Title: Danio rerio WD repeat domain 1 (A0A2R8PVJ3)

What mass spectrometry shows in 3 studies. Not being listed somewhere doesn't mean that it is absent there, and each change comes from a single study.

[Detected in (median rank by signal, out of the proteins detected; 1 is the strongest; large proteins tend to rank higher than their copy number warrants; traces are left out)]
- larva: #180 of 6000 (1 study)
- larval trunk: #330 of 5700 (1 study)
- eye: #540 of 2700 (1 study)